EB1-GFP co-immunoprecipitation from activated Plasmodium berghei male gametocytes

EB1 binds the growing plus ends of microtubules. In malaria parasites it associates with spindle microtubules during the rapid rounds of genome replication and closed mitosis in male gametogony. Male Plasmodium berghei gametocytes, activated for one minute, were lightly crosslinked with formaldehyde. GFP-tagged EB1 was then captured on anti-GFP beads and compared with a pull-down from parasites expressing GFP alone.

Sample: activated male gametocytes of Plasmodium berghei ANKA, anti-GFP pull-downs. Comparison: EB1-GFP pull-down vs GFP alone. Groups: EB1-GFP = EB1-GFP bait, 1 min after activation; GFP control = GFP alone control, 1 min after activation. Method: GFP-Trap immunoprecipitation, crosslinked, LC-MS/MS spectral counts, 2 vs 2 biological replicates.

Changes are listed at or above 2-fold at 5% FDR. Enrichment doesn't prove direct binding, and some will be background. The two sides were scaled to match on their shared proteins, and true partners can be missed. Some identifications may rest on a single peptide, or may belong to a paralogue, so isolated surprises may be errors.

Of 1074 proteins compared, 20 were enriched.

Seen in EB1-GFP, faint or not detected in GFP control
PBANKA_0908500 (myosin K, putative): 2/2 replicates; PBANKA_0405600 (microtubule-associated protein RP/EB family, putative): 2/2 replicates; PBANKA_1102900 (conserved Plasmodium protein, unknown function): 2/2 replicates; PBANKA_1038200 (nuclear formin-like protein MISFIT): 2/2 replicates; PBANKA_1129100 (DNA polymerase epsilon catalytic subunit A, putative): 2/2 replicates; PBANKA_0100800 (zinc finger protein, putative): 2/2 replicates; PBANKA_0501300 (DNA polymerase delta catalytic subunit, putative): 2/2 replicates; PBANKA_0407400 (serine/threonine protein kinase, putative): 2/2 replicates; PBANKA_1356300 (CDT1-like protein, putative): 2/2 replicates; PBANKA_1337500 (conserved Plasmodium protein, unknown function): 2/2 replicates; PBANKA_0602000 (origin recognition complex subunit 1, putative): 2/2 replicates; PBANKA_0312500 (origin recognition complex subunit 5, putative): 2/2 replicates; PBANKA_1343200 (conserved Plasmodium protein, unknown function): 2/2 replicates; PBANKA_0803000 (origin recognition complex subunit 2, putative): 2/2 replicates; PBANKA_0805900 (kinesin-8, putative): 2/2 replicates; PBANKA_0103900 (RNA-binding protein, putative): 2/2 replicates; PBANKA_1454800 (RNA-binding protein, putative): 2/2 replicates; PBANKA_0621300 (conserved Plasmodium protein, unknown function): 2/2 replicates; PBANKA_0513900 (conserved Plasmodium protein, unknown function): 2/2 replicates; PBANKA_1337600 (conserved Plasmodium protein, unknown function): 2/2 replicates.

Myosin K and MISFIT co-purify with EB1, as do spindle and kinetochore-associated proteins, including the STU2 homologue (PBANKA_1337500) and INCENP2 (PBANKA_1343200). DNA replication factors such as the catalytic subunits of DNA polymerases delta and epsilon, ORC subunits and CDT1 are also enriched. These replication factors are frequent background in pull-downs from male gametocytes, whose genome replicates very rapidly, so their enrichment may not reflect direct binding.